== Mus musculus Nos3 Nitric oxide synthase 3 ==

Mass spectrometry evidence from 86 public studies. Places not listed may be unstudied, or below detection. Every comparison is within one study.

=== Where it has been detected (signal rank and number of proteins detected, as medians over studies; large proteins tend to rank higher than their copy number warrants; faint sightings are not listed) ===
  bEnd.3 cells | no. 250 of 5300 (2 studies, 170 to 320)
  liver endothelial cells | no. 370 of 4100 (1 study)
  liver sinusoidal endothelial cells | no. 550 of 6500 (1 study)
  glomerular endothelial cells | no. 660 of 4000 (1 study)
  brain endothelial cells | no. 590 of 3100 (7 studies, 250 to 900)
  forebrain | no. 960 of 7600 (1 study)
  cerebral microvessels | no. 540 of 2300 (1 study)
  glomeruli | no. 1400 of 9700 (1 study)
  kidney glomerulus | no. 1400 of 8800 (1 study)
  skeletal muscle endothelial cells | no. 440 of 810 (1 study)
  heart endothelial cells | no. 460 of 820 (1 study)
  heart left ventricle | no. 1500 of 5100 (2 studies, 1400 to 1700)
  gonadal adipose tissue | no. 1800 of 6400 (1 study)
  subcutaneous adipose tissue | no. 2200 of 8700 (1 study)
  gonadal white adipocytes | no. 2400 of 7600 (1 study)
  adipose tissue | no. 2300 of 6500 (1 study)
  visceral adipose tissue | no. 2800 of 8700 (1 study)
  subcutaneous white adipose tissue | no. 2300 of 6100 (3 studies, 1600 to 2800)
  thoracic aorta | no. 2700 of 7900 (1 study)
  diaphragm | no. 2400 of 6100 (1 study)
  bone marrow | no. 2500 of 6200 (1 study)
  glomerulus | no. 2600 of 6300 (3 studies, 2400 to 3300)
  brown adipose tissue | no. 2200 of 4500 (6 studies, 1100 to 3800)
  circle of Willis | no. 2100 of 4000 (1 study)
  epididymal white adipose tissue | no. 2700 of 6700 (2 studies, 2300 to 3100)
  right atrium | no. 2600 of 5500 (2 studies, 2400 to 2700)
  aorta | no. 2500 of 4800 (1 study)
  cardiomyocytes | no. 2800 of 5800 (2 studies, 2000 to 3500)
  left atrium | no. 2700 of 5300 (2 studies, 2500 to 3000)
  heart | no. 2800 of 4700 (12 studies, middle half 2200 to 3300)
  cardiac outflow tract | no. 3400 of 6200 (1 study)
  left ventricle | no. 3000 of 4900 (3 studies, 3000 to 3400)
  right ventricle | no. 3000 of 4900 (2 studies, 2800 to 3200)
  lung | no. 4300 of 8200 (6 studies, 2800 to 5700)
  kidney | no. 3900 of 6700 (3 studies, 2100 to 6400)
  liver | no. 4600 of 7300 (7 studies, 2000 to 6300)
  spleen | no. 5500 of 8600 (3 studies, 3100 to 6300)
  colon | no. 5200 of 7500 (1 study)
  brain | no. 6100 of 9400 (3 studies, 4800 to 6500)

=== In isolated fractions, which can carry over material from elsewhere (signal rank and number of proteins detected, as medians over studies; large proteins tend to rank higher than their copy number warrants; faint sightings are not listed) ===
  dermal microvascular endothelial cells, extracellular vesicles | no. 25 of 3300 (1 study)
  brain endothelial cells, extracellular vesicles | no. 120 of 4900 (1 study)
  small intestinal epithelial cells, membranes | no. 220 of 6400 (1 study)
  bone marrow, membranes | no. 430 of 8900 (1 study)
  brain endothelial cells, culture medium | no. 450 of 2000 (1 study)
  small intestinal epithelial cells, cytosol | no. 810 of 4900 (1 study)
  brain microvessels, microvascular fragments | no. 1100 of 9100 (1 study)
  heart, membranes | no. 1100 of 4900 (1 study)
  bone marrow, cytoplasm | no. 1800 of 8000 (1 study)

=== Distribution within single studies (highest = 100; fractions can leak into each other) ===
  glomerular endothelial cells 100
  subcutaneous white adipose tissue 100, gonadal adipose tissue 93, bone marrow 78, lung 54, down to brain 20

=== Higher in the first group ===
  mouse CCE embryonic stem cells; wild-type LSD1 rescue vs Lsd1 knockout: 1.7-fold (n=4)
  mouse CCE embryonic stem cells; catalytic-mutant LSD1 (A540E/K662A) rescue vs Lsd1 knockout: 1.5-fold (n=4)
  left ventricular heart tissue of mice with cardiomyocyte-selective Rhot1/2 deletion or controls; cardiomyocyte Rhot1/2 knockout vs control, at 1 day of age: 1.8-fold (n=6)

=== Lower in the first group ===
  decellularized extracellular matrix of colon from mice; DSS colitis day 80 vs healthy: 2.4-fold (n=5)
  mouse CCE embryonic stem cells; Lsd1 knockout vs wild type: 1.6-fold (n=4)
  epididymal visceral white adipose tissue of mice; 4 weeks high-fat diet then 4 weeks chow vs 8 weeks regular chow: quantified only in chow 8 wk (n=5)
  medium conditioned for 24 h by gonadal white adipose tissue adipocytes from high-fat-diet-fed mice; medium from Atg7 knockout adipocytes vs medium from wild type adipocytes, both on high-fat diet: 6.2-fold (n=4)
  heart tissue of mice; heterozygous Chchd10 mutant knock-in vs wild type: 1.4-fold (n=4)
  superior mesenteric artery of 14-week-old mice; smooth muscle-specific LRP1 knockout vs wild type: quantified only in wild type (n=4)
  testes of adult mice; Mov10l1 conditional knockout vs littermate control: quantified only in Control (n=5)

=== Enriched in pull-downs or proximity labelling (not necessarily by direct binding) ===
  streptavidin pull-downs of V5-FZD4-BioID from mouse bEnd.3 brain endothelial cells vs streptavidin pull-downs of GFP-BioID from mouse bEnd.3 brain endothelial cells; FZD4-BioID pull-down vs GFP-BioID pull-down: 2.9-fold (n=2)

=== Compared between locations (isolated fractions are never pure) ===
  Mus musculus; brain capillary fraction vs whole brain lysate: 9-fold higher (n=4)
  Mus musculus; isolated brain endothelial cells vs full brain tissue: 870-fold higher (n=4)
  Mus musculus; podocytes vs endothelial cells: quantified only in endothelial (n=5)
  heart tissue of mice; right atrium vs right ventricle: 1.8-fold higher (n=3)

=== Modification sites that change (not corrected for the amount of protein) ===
  S1176 phosphorylation (P70313): mouse 3T3-L1 adipocytes differentiated in culture; insulin (100 nM, 10 min) vs no insulin, in control cells: 8-fold higher (n=6)
  S1176 phosphorylation (P70313): mouse 3T3-L1 adipocytes differentiated in culture; insulin (100 nM, 10 min) vs no insulin, in MPQ-treated cells: 9.8-fold higher (n=4)
  S1176 phosphorylation (P70313): mouse 3T3-L1 adipocytes differentiated in culture; chronic insulin vs untreated, both insulin-stimulated: 3.8-fold lower (n=4)
  S1176 phosphorylation (P70313): mouse 3T3-L1 adipocytes differentiated in culture; TNF vs untreated, both insulin-stimulated: 3.2-fold lower (n=4)
  S46 phosphorylation (P70313): mouse 3T3-L1 adipocytes differentiated in culture; chronic insulin vs untreated, both insulin-stimulated: 2.8-fold lower (n=4)
  S46 phosphorylation (P70313): mouse 3T3-L1 adipocytes differentiated in culture; dexamethasone vs untreated, both insulin-stimulated: 35-fold lower (n=4)
  S46 phosphorylation (P70313): mouse 3T3-L1 adipocytes differentiated in culture; TNF vs untreated, both insulin-stimulated: 3.3-fold lower (n=4)
  S46 phosphorylation (P70313): mouse 3T3-L1 adipocytes differentiated in culture; TNF vs untreated, both unstimulated: 4.6-fold lower (n=4)
  S632 phosphorylation (P70313): mouse 3T3-L1 adipocytes differentiated in culture; insulin (100 nM, 10 min) vs no insulin, in control cells: 12-fold higher (n=6)
  S632 phosphorylation (P70313): mouse 3T3-L1 adipocytes differentiated in culture; TNF vs untreated, both insulin-stimulated: 5.4-fold lower (n=4)
  S632 phosphorylation (P70313): left ventricle tissue of adult mice; enalapril and metoprolol vs saline, in sham-operated mice: 1.9-fold lower (n=6)
  S632 phosphorylation (P70313): hippocampus of adult male C57BL/6N mice; pilocarpine-induced status epilepticus vs mock treatment, both 4 h after, diazepam given to both: 1.6-fold higher (n=4)
  S632 phosphorylation (P70313): hippocampus of adult male C57BL/6N mice; pilocarpine-induced status epilepticus vs mock treatment, both 24 h after, diazepam given to both: 1.6-fold higher (n=4)
  T635 phosphorylation (P70313): mouse 3T3-L1 adipocytes differentiated in culture; insulin (100 nM, 10 min) vs no insulin, in MPQ-treated cells: 6-fold higher (n=4)